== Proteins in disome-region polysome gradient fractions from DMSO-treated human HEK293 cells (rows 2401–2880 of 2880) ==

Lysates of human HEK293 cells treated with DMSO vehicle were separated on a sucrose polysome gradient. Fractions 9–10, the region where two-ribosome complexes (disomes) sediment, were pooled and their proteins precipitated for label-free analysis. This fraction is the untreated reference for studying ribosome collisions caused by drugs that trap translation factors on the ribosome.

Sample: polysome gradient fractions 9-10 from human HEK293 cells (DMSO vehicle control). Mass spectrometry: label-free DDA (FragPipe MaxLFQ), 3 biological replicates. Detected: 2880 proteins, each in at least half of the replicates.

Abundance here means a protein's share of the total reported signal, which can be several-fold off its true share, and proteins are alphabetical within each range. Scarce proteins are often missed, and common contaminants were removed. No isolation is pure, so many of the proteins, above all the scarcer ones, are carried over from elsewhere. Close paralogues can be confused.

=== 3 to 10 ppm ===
symbol,accession,known_location
AARSD1,Q9BTE6,cytoplasm
ABI1,Q8IZP0,cytoplasm and nucleus
ABI2,Q9NYB9,cytoplasm and nucleus
ACAA1,P09110,peroxisome
ACAT2,Q9BWD1,cytoplasm and cytosol
ACBD3,Q9H3P7,Golgi and mitochondrion
ACTR3,P61158,cytoplasm and cytoskeleton
ADCK1,Q86TW2,mitochondrion
AEBP2,Q6ZN18,nucleus
AFF4,Q9UHB7,nucleus and chromosome
AHDC1,Q5TGY3,nucleus and chromosome
AKAP9,Q99996,Golgi and cytoplasm
AKT2,P31751,cytoplasm and nucleus
ALG13,Q9NP73,endoplasmic reticulum
ALMS1,Q8TCU4,cytoplasm and cytoskeleton
AMFR,Q9UKV5,endoplasmic reticulum
ANAPC2,Q9UJX6,
ANAPC4,Q9UJX5,nucleus
ANGEL2,Q5VTE6,
AP1G1,O43747,Golgi and cytoplasmic vesicle
AP3M2,P53677,Golgi and cytoplasmic vesicle membrane
AP5Z1,O43299,cytoplasm and nucleus
APBB1,O00213,cell membrane and cytoplasm
APTX,Q7Z2E3,nucleus and nucleoplasm
ARFGEF3,Q5TH69,cytoplasm and cytoplasmic vesicle
ARHGAP28,Q9P2N2,
ARMCX3,Q9UH62,mitochondrion and cytoplasm
ARMCX5,Q6P1M9,
ASPSCR1,Q9BZE9,endomembrane system and endoplasmic reticulum
ATP2C1,P98194,Golgi
ATP6V1C1,P21283,cytoplasmic vesicle and secretory vesicle
ATP6V1D,Q9Y5K8,membrane and cytoplasmic vesicle
ATP6V1E1,P36543,apical cell membrane and cytoplasmic vesicle
ATRIP,Q8WXE1,nucleus
B4GAT1,O43505,Golgi
BABAM1,Q9NWV8,cytoplasm and nucleus
BAZ2B,Q9UIF8,nucleus
BBX,Q8WY36,nucleus
BCL7A,Q4VC05,
BCOR,Q6W2J9,nucleus
BEND7,Q8N7W2,
BMI1,P35226,nucleus and cytoplasm
BNIP1,Q12981,endoplasmic reticulum and mitochondrion
BRD8,Q9H0E9,nucleus
BRD9,Q9H8M2,nucleus
BTBD1,Q9H0C5,cytoplasm
BUB1,O43683,nucleus and chromosome
C19orf47,Q8N9M1,
CABIN1,Q9Y6J0,nucleus
CACTIN,Q8WUQ7,nucleus and cytoplasm
CAMLG,P49069,endoplasmic reticulum
CAPZA2,P47755,
CARMIL1,Q5VZK9,cytoplasm and cytoskeleton
CBR1,P16152,cytoplasm
CBX2,Q14781,nucleus and chromosome
CBX8,Q9HC52,nucleus
CCDC61,Q9Y6R9,cytoplasm and cytoskeleton
CCNB1,P14635,cytoplasm and nucleus
CCNB1IP1,Q9NPC3,nucleus and chromosome
CCP110,O43303,cytoplasm and cytoskeleton
CDC6,Q99741,nucleus and cytoplasm
CDK13,Q14004,nucleus
CDK5RAP2,Q96SN8,cytoplasm and cytoskeleton
CDK5RAP3,Q96JB5,endoplasmic reticulum and cytoplasm
CDYL,Q9Y232,nucleus and chromosome
CEP131,Q9UPN4,cytoplasm and cytoskeleton
CFL2,Q9Y281,nucleus and cytoplasm
CHCHD6,Q9BRQ6,mitochondrion
CHST14,Q8NCH0,Golgi
CLCC1,Q96S66,endoplasmic reticulum
CLUH,O75153,cytoplasm and cytoplasmic granule
COG5,Q9UP83,cytoplasm and cytosol
COL2A1,P02458,secreted and extracellular space
COLEC12,Q5KU26,membrane
CPLANE1,Q9H799,membrane and cell projection
CRTAP,O75718,secreted and extracellular space
CSNK1A1,P48729,cytoplasm and cytoskeleton
CSNK1G2,P78368,cytoplasm and cell cortex
CUL2,Q13617,nucleus
CUL9,Q8IWT3,cytoplasm
CUTA,O60888,
CYRIB,Q9NUQ9,membrane and mitochondrion
DAZAP1,Q96EP5,cytoplasm and nucleus
DCP1A,Q9NPI6,cytoplasm and p-body
DCTN5,Q9BTE1,cytoplasm and cytoskeleton
DDRGK1,Q96HY6,endoplasmic reticulum
DDX42,Q86XP3,cytoplasm and nucleus
DDX46,Q7L014,nucleus and cajal body
DENND2B,P78524,cytoplasm and cell cortex
DENND6A,Q8IWF6,recycling endosome and cytoplasm
DEPDC1B,Q8WUY9,
DHRS13,Q6UX07,secreted
DHX16,O60231,nucleus and nucleoplasm
DHX35,Q9H5Z1,
DHX36,Q9H2U1,nucleus and cytoplasm
DHX8,Q14562,nucleus
DIAPH1,O60610,cell membrane and cell projection
DIDO1,Q9BTC0,cytoplasm and nucleus
DNMT1,P26358,nucleus
DOCK11,Q5JSL3,
DOCK4,Q8N1I0,cell membrane and cell projection
DOLPP1,Q86YN1,endoplasmic reticulum
DOP1A,Q5JWR5,Golgi
DOP1B,Q9Y3R5,early endosome membrane and Golgi
DST,Q03001,cytoplasm and cytoskeleton
DTL,Q9NZJ0,nucleus and cytoplasm
DUS3L,Q96G46,
DUSP11,O75319,nucleus
DYNC2I1,Q8WVS4,cell projection and cilium
DYNC2I2,Q96EX3,cytoplasm and cytoskeleton
DYNLT1,P63172,Golgi and cytoplasm
EDEM3,Q9BZQ6,endoplasmic reticulum
EFR3A,Q14156,cell membrane and cytoplasm
EIF4E,P06730,cytoplasm and p-body
ELAC2,Q9BQ52,mitochondrion and nucleus
ELAVL4,P26378,cytoplasm and perikaryon
EMC7,Q9NPA0,endoplasmic reticulum
EPB41L5,Q9HCM4,cytoplasm and cell junction
EPHX1,P07099,microsome membrane and endoplasmic reticulum
EPN1,Q9Y6I3,cytoplasm and cell membrane
ERGIC2,Q96RQ1,endoplasmic reticulum and Golgi
ETV3,P41162,nucleus
EVI5L,Q96CN4,
EXOSC10,Q01780,cytoplasm and nucleus
EYA3,Q99504,cytoplasm and nucleus
F8A1,P23610,cytoplasm and nucleus
FAM133A,Q8N9E0,
FAM193A,P78312,
FARP2,O94887,
FASTK,Q14296,mitochondrion
FCF1,Q9Y324,nucleus and nucleolus
FDFT1,P37268,endoplasmic reticulum
FH,P07954,mitochondrion and cytoplasm
FHIP1B,Q8N612,
FIBP,O43427,nucleus and endomembrane system
FIGNL1,Q6PIW4,nucleus and cytoplasm
FKBP10,Q96AY3,endoplasmic reticulum
FKBP5,Q13451,cytoplasm and nucleus
FOCAD,Q5VW36,cell junction and focal adhesion
FOXC1,Q12948,nucleus
FOXG1,P55316,nucleus
FPGS,Q05932,mitochondrion and cytoplasm
FRMD6,Q96NE9,cytoplasm and cell membrane
GCA,P28676,cytoplasm and cytoplasmic granule membrane
GCFC2,P16383,nucleus and nucleoplasm
GDI1,P31150,cytoplasm and Golgi
GIGYF2,Q6Y7W6,
GLA,P06280,lysosome
GLT8D1,Q68CQ7,membrane
GOLGA3,Q08378,cytoplasm and Golgi
GOLPH3L,Q9H4A5,Golgi
GOT1,P17174,cytoplasm
GPAM,Q9HCL2,mitochondrion
GPATCH1,Q9BRR8,
GPC4,O75487,cell membrane and secreted
GPC6,Q9Y625,cell membrane and secreted
GPSM1,Q86YR5,cytoplasm and cytosol
GSPT1,P15170,
GSR,P00390,mitochondrion and cytoplasm
GZF1,Q9H116,cytoplasm and nucleus
HBS1L,Q9Y450,cytoplasm
HELZ,P42694,nucleus
HELZ2,Q9BYK8,cytoplasm
HM13,Q8TCT9,endoplasmic reticulum and membrane
HTRA2,O43464,mitochondrion and endoplasmic reticulum
IFT81,Q8WYA0,cell projection and cilium
IFT88,Q13099,cytoplasm and cytoskeleton
INTS11,Q5TA45,nucleus and cytoplasm
INTS15,Q96N11,nucleus and chromosome
INTS4,Q96HW7,nucleus and cytoplasm
INVS,Q9Y283,cytoplasm and cytoskeleton
IPO13,O94829,cytoplasm and nucleus
IRF2BP2,Q7Z5L9,cytoplasm and nucleus
ITM2C,Q9NQX7,lysosome and cell membrane
ITPRIPL1,Q6GPH6,cell membrane
JAGN1,Q8N5M9,endoplasmic reticulum
JARID2,Q92833,nucleus
JPH1,Q9HDC5,cell membrane and endoplasmic reticulum
KAT7,O95251,nucleus and chromosome
KDM1A,O60341,nucleus and chromosome
KDM5A,P29375,nucleus and nucleolus
KEAP1,Q14145,cytoplasm and nucleus
KIAA1328,Q86T90,
KIF1B,O60333,cytoplasm and cytoskeleton
KIF2A,O00139,cytoplasm and cytoskeleton
KIFC1,Q9BW19,nucleus and cytoplasm
KLHL7,Q8IXQ5,nucleus and cytoplasm
KPNA4,O00629,cytoplasm and nucleus
KPNA5,O15131,cytoplasm
KRIT1,O00522,cytoplasm and cytoskeleton
KSR1,Q8IVT5,cytoplasm and membrane
LACTB,P83111,mitochondrion
LAMB1,P07942,secreted and extracellular space
LARP1B,Q659C4,
LARS2,Q15031,mitochondrion
LCOR,Q96JN0,nucleus
LIN28B,Q6ZN17,nucleus and nucleolus
LIPE,Q05469,cell membrane and membrane
LLGL1,Q15334,early endosome membrane and Golgi
LMBRD2,Q68DH5,cell membrane
LPCAT4,Q643R3,endoplasmic reticulum
LRR1,Q96L50,nucleus
LRWD1,Q9UFC0,nucleus and chromosome
LUC7L3,O95232,nucleus
MACF1,Q9UPN3,cytoplasm and cytoskeleton
MARCKSL1,P49006,cytoplasm and cytoskeleton
MAVS,Q7Z434,mitochondrion and peroxisome
MBD4,O95243,nucleus
MCCC1,Q96RQ3,mitochondrion
MCM8,Q9UJA3,nucleus and chromosome
MCU,Q8NE86,mitochondrion
ME2,P23368,mitochondrion
MED1,Q15648,nucleus
MED27,Q6P2C8,nucleus
MEIOC,A2RUB1,cytoplasm and nucleus
METTL18,O95568,cytoplasm and cytosol
MIB2,Q96AX9,cytoplasm and endosome
MICU1,Q9BPX6,mitochondrion
MLH1,P40692,nucleus and chromosome
MLLT11,Q13015,nucleus and cytoplasm
MRI1,Q9BV20,nucleus and cytoplasm
MRPL20,Q9BYC9,mitochondrion
MRPS18C,Q9Y3D5,mitochondrion
MTARC1,Q5VT66,mitochondrion and membrane
MTCL2,O94964,cytoplasm and cytoskeleton
MTMR1,Q13613,cell membrane and cytoplasm
MYADM,Q96S97,membrane
MYO1E,Q12965,cytoplasm and cytoskeleton
MYO5C,Q9NQX4,
MYO6,Q9UM54,Golgi and nucleus
MZT2B,Q6NZ67,cytoplasm and cytoskeleton
NAA35,Q5VZE5,cytoplasm
NABP2,Q9BQ15,nucleus
NANS,Q9NR45,
NAPA,P54920,cell membrane
NBEAL1,Q6ZS30,
NDUFAF3,Q9BU61,nucleus and mitochondrion
NDUFB8,O95169,mitochondrion
NECAP2,Q9NVZ3,cytoplasmic vesicle and clathrin-coated vesicle membrane
NEK9,Q8TD19,cytoplasm and nucleus
NFRKB,Q6P4R8,nucleus
NPHP3,Q7Z494,cell projection and cilium
NRP1,O14786,secreted and mitochondrion
NSFL1C,Q9UNZ2,nucleus and Golgi
NSUN3,Q9H649,mitochondrion
NUBP1,P53384,cytoplasm and nucleus
NUDC,Q9Y266,cytoplasm and cytoskeleton
NUDT5,Q9UKK9,nucleus
NUF2,Q9BZD4,nucleus and chromosome
NUFIP2,Q7Z417,nucleus and cytoplasm
NUMB,P49757,cell membrane and endosome membrane
NUP37,Q8NFH4,chromosome and centromere
OBI1,Q5W0B1,chromosome
OBSL1,O75147,cytoplasm and cytoskeleton
OSBP,P22059,cytoplasm and cytosol
OSBPL11,Q9BXB4,late endosome membrane and Golgi
OSGEPL1,Q9H4B0,mitochondrion
PARP2,Q9UGN5,nucleus and chromosome
PARVA,Q9NVD7,cell junction and focal adhesion
PDCD2,Q16342,nucleus
PDIA5,Q14554,endoplasmic reticulum
PDLIM5,Q96HC4,postsynaptic density and presynapse
PEPD,P12955,
PEX10,O60683,peroxisome
PEX2,P28328,peroxisome
PEX6,Q13608,cytoplasm and cytosol
PHC1,P78364,nucleus
PHF3,Q92576,
PIBF1,Q8WXW3,cytoplasm and cytoskeleton
PIGX,Q8TBF5,endoplasmic reticulum
PIP4P1,Q86T03,late endosome membrane and lysosome
PITRM1,Q5JRX3,mitochondrion
PMPCB,O75439,mitochondrion
POLR1H,Q9P1U0,nucleus and nucleolus
POMT1,Q9Y6A1,endoplasmic reticulum
POR,P16435,endoplasmic reticulum
PPP4R2,Q9NY27,cytoplasm and cytoskeleton
PPP5C,P53041,nucleus and cytoplasm
PREB,Q9HCU5,endoplasmic reticulum and nucleus
PRR5,P85299,
PRRC2C,Q9Y520,cytoplasm and stress granule
PTP4A1,Q93096,cell membrane and early endosome
PTPRF,P10586,membrane
PUM2,Q8TB72,cytoplasm and cytoplasmic granule
RAC1,P63000,cell membrane and melanosome
RAD18,Q9NS91,nucleus and cytoplasm
RAD54L,Q92698,nucleus
RAI1,Q7Z5J4,cytoplasm and nucleus
RALGAPA1,Q6GYQ0,cytoplasm and nucleus
RALGAPB,Q86X10,
RBBP5,Q15291,nucleus
RBM17,Q96I25,nucleus
RBM25,P49756,nucleus and cytoplasm
RBM7,Q9Y580,nucleus and nucleoplasm
RBMS1,P29558,nucleus
RGPD8,O14715,
RMDN3,Q96TC7,mitochondrion and cytoplasm
RPA1,P27694,nucleus and pml body
RPAP3,Q9H6T3,
RPF1,Q9H9Y2,nucleus and nucleolus
RRP1,P56182,nucleus and nucleolus
RSF1,Q96T23,nucleus
RTN1,Q16799,endoplasmic reticulum and Golgi
RUSF1,Q96GQ5,membrane
SAE1,Q9UBE0,nucleus
SAMD1,Q6SPF0,nucleus and chromosome
SARS1,P49591,cytoplasm and nucleus
SARS2,Q9NP81,mitochondrion
SART1,O43290,nucleus
SCAF4,O95104,nucleus
SCAMP2,O15127,Golgi and recycling endosome membrane
SCMH1,Q96GD3,nucleus
SDC4,P31431,membrane and secreted
SEC23B,Q15437,cytoplasmic vesicle and copii-coated vesicle membrane
SEC24C,P53992,cytoplasmic vesicle and copii-coated vesicle membrane
SENP1,Q9P0U3,nucleus and cytoplasm
SEPTIN7,Q16181,cytoplasm and chromosome
SEPTIN9,Q9UHD8,cytoplasm and cytoskeleton
SETDB1,Q15047,nucleus and cytoplasm
SF3B5,Q9BWJ5,nucleus
SH3GL1,Q99961,cytoplasm and early endosome membrane
SHMT1,P34896,cytoplasm
SHPK,Q9UHJ6,cytoplasm
SIK3,Q9Y2K2,cytoplasm
SIMC1,Q8NDZ2,nucleus and pml body
SKA3,Q8IX90,cytoplasm and cytoskeleton
SLC1A3,P43003,cell membrane
SLC25A32,Q9H2D1,mitochondrion
SLC25A43,Q8WUT9,mitochondrion
SLC25A52,Q3SY17,mitochondrion
SLC33A1,O00400,endoplasmic reticulum
SLMAP,Q14BN4,cell membrane and sarcolemma
SMG1,Q96Q15,nucleus and cytoplasm
SMG9,Q9H0W8,
SMNDC1,O75940,nucleus and cajal body
SMUG1,Q53HV7,nucleus
SNX17,Q15036,cytoplasm and early endosome
SNX25,Q9H3E2,endosome membrane
SNX6,Q9UNH7,early endosome and early endosome membrane
SNX8,Q9Y5X2,early endosome membrane
SORD,Q00796,mitochondrion and cell projection
SPAST,Q9UBP0,membrane and endoplasmic reticulum
SPTAN1,Q13813,cytoplasm and cytoskeleton
SPTBN1,Q01082,cytoplasm and cytoskeleton
SREBF2,Q12772,endoplasmic reticulum and Golgi
SRSF11,Q05519,nucleus
ST13,P50502,cytoplasm
STRN4,Q9NRL3,cytoplasm
STX5,Q13190,endoplasmic reticulum and Golgi
STX8,Q9UNK0,membrane
SUCLA2,Q9P2R7,mitochondrion
SYAP1,Q96A49,cytoplasm and perinuclear region
SYDE1,Q6ZW31,
TAF3,Q5VWG9,nucleus
TBC1D31,Q96DN5,cytoplasm and cytoskeleton
TBC1D8B,Q0IIM8,cytoplasm and cytosol
TBL3,Q12788,nucleus and nucleolus
TCERG1,O14776,nucleus
TENT2,Q6PIY7,cytoplasm and nucleus
TGS1,Q96RS0,cytoplasm and nucleus
THAP4,Q8WY91,cytoplasm and nucleus
THOC6,Q86W42,nucleus
TIMM29,Q9BSF4,mitochondrion
TM9SF4,Q92544,membrane and Golgi
TMCO1,Q9UM00,endoplasmic reticulum and Golgi
TOMM70,O94826,mitochondrion
TONSL,Q96HA7,nucleus and chromosome
TOP3A,Q13472,mitochondrion
TOPBP1,Q92547,nucleus and chromosome
TPD52,P55327,
TRUB2,O95900,mitochondrion
TSNAX,Q99598,cytoplasm and perinuclear region
TTC12,Q9H892,cytoplasm
TTF1,Q15361,nucleus and nucleolus
TUT4,Q5TAX3,nucleus and cytoplasm
TXNDC17,Q9BRA2,cytoplasm
TXNDC5,Q8NBS9,endoplasmic reticulum
UBE3A,Q05086,cytoplasm and nucleus
UBE3D,Q7Z6J8,cytoplasm
UBQLN1,Q9UMX0,cytoplasm and nucleus
UBXN4,Q92575,endoplasmic reticulum and nucleus
UCHL5,Q9Y5K5,cytoplasm and nucleus
UGGT1,Q9NYU2,endoplasmic reticulum
UPRT,Q96BW1,cytoplasm and nucleus
URB1,O60287,nucleus and nucleolus
USE1,Q9NZ43,endoplasmic reticulum
USP34,Q70CQ2,
USP7,Q93009,nucleus and cytoplasm
UTP18,Q9Y5J1,nucleus and nucleolus
UTP3,Q9NQZ2,nucleus and nucleolus
UXS1,Q8NBZ7,Golgi
VAMP7,P51809,cytoplasmic vesicle and secretory vesicle membrane
VANGL1,Q8TAA9,cell membrane
VCL,P18206,cell membrane and cell junction
VPS13D,Q5THJ4,
VPS35,Q96QK1,cytoplasm and membrane
VPS41,P49754,endosome membrane and late endosome membrane
VPS54,Q9P1Q0,Golgi and membrane
VPS72,Q15906,nucleus
WDR1,O75083,cytoplasm and cytoskeleton
WDR26,Q9H7D7,cytoplasm and nucleus
WDR33,Q9C0J8,nucleus
WDR75,Q8IWA0,nucleus and nucleolus
WDR77,Q9BQA1,nucleus and cytoplasm
WFS1,O76024,endoplasmic reticulum and cytoplasmic vesicle
WNK1,Q9H4A3,cytoplasm and nucleus
WRAP53,Q9BUR4,nucleus and cajal body
WRNIP1,Q96S55,nucleus and cytoplasm
WWP1,Q9H0M0,cytoplasm and cell membrane
ZC3H15,Q8WU90,cytoplasm and nucleus
ZC3H18,Q86VM9,nucleus
ZFR,Q96KR1,nucleus and cytoplasm
ZFX,P17010,nucleus
ZMPSTE24,O75844,endoplasmic reticulum and nucleus
ZNF107,Q9UII5,nucleus
ZNF121,P58317,nucleus
ZNF317,Q96PQ6,nucleus
ZNF337,Q9Y3M9,nucleus
ZNF512B,Q96KM6,nucleus
ZNF574,Q6ZN55,nucleus
ZNF616,Q08AN1,nucleus
ZNF668,Q96K58,nucleus
ZNF747,Q9BV97,
ZRANB3,Q5FWF4,nucleus and chromosome

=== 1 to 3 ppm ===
gene,protein_id,known_location
AASDHPPT,Q9NRN7,cytoplasm and cytosol
AKAP12,Q02952,cytoplasm and cell cortex
ANXA4,P09525,zymogen granule membrane
BCKDHB,P21953,mitochondrion
BCKDK,O14874,mitochondrion
CAPNS1,P04632,cytoplasm and cell membrane
CAT,P04040,peroxisome
CD59,P13987,cell membrane and secreted
CDK17,Q00537,
CENPF,P49454,cytoplasm and perinuclear region
CISD1,Q9NZ45,mitochondrion
CPD,O75976,cell membrane
CSTF1,Q05048,nucleus
DCP1B,Q8IZD4,cytoplasm and nucleus
DHX38,Q92620,nucleus
EPB41,P11171,cytoplasm and cytoskeleton
FBXO11,Q86XK2,nucleus and chromosome
FLCN,Q8NFG4,lysosome and cytoplasm
GTPBP2,Q9BX10,
HMGXB4,Q9UGU5,nucleus
HMOX2,P30519,microsome membrane and endoplasmic reticulum
HSPA6,P17066,
HTATSF1,O43719,nucleus and chromosome
ISYNA1,Q9NPH2,cytoplasm
MACROH2A1,O75367,nucleus and chromosome
MBD2,Q9UBB5,nucleus and chromosome
MMAA,Q8IVH4,mitochondrion and cytoplasm
MOGS,Q13724,endoplasmic reticulum
MVB12A,Q96EY5,cytoplasm and nucleus
PAIP1,Q9H074,cytoplasm
PIP4P2,Q8N4L2,late endosome membrane and lysosome
RAB8A,P61006,cell membrane and Golgi
RTCA,O00442,nucleus and nucleoplasm
SCYL2,Q6P3W7,cytoplasmic vesicle and clathrin-coated vesicle
SEPTIN8,Q92599,cytoplasm and cytoskeleton
SH3BP4,Q9P0V3,membrane and clathrin-coated pit
SIPA1L1,O43166,cytoplasm and cytoskeleton
SLC25A46,Q96AG3,mitochondrion
SMAD1,Q15797,cytoplasm and nucleus
SNAP23,O00161,cell membrane and synapse
STIM1,Q13586,cell membrane and endoplasmic reticulum
SUPV3L1,Q8IYB8,nucleus and mitochondrion
SURF6,O75683,nucleus and nucleoplasm
TAFAZZIN,Q16635,mitochondrion and cytoplasm
TAGLN2,P37802,
THOC1,Q96FV9,nucleus and nucleoplasm
TRIO,O75962,cytoplasm and cell projection
TTLL5,Q6EMB2,cell projection and cilium
UBR3,Q6ZT12,membrane
URGCP,Q8TCY9,cytoplasm and nucleus
YTHDC1,Q96MU7,nucleus
ZBTB21,Q9ULJ3,nucleus
ZNF195,O14628,nucleus
ZRANB2,O95218,nucleus

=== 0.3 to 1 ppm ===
gene,accession,known_location
APOBEC3C,Q9NRW3,nucleus and cytoplasm
MARS2,Q96GW9,mitochondrion